**PA2366 (Uricase PuuD) in Pseudomonas aeruginosa**

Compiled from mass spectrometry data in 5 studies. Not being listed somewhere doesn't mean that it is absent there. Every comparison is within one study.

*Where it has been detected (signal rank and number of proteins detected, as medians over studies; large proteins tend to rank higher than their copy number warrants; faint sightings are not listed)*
  cultured cells | no. 2000 of 3800 (4 studies, 1900 to 2500)

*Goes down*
  Pseudomonas aeruginosa cultured in LB medium to early stationary phase | oxaborole-resistant mutant 5 vs wild type | 2.2-fold (n=4)
  Pseudomonas aeruginosa cultured in LB medium to early stationary phase | oxaborole-resistant mutant 7 vs wild type | 1.8-fold (n=4)
  Pseudomonas aeruginosa cultured in LB medium to early stationary phase | oxaborole-resistant mutant 10 vs wild type | 4-fold (n=4)
  Pseudomonas aeruginosa cultured in LB medium to early stationary phase | oxaborole-resistant mutant 11 vs wild type | 3.3-fold (n=4)

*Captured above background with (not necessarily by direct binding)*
  probe-labelled, biotin-enriched proteins from Pseudomonas aeruginosa PAO1 cells | heme probe IW39 vs DMSO, cells grown in minimal medium | 2.2-fold (n=4)
  probe-labelled, biotin-enriched proteins from Pseudomonas aeruginosa PAO1 cells | heme probe IW28 vs DMSO | 2.7-fold (n=4)
  streptavidin enrichments of D3 probe-labelled proteins from Pseudomonas aeruginosa PAO1 cells | 50 µM D3 probe enrichment vs DMSO | 2.1-fold (n=4)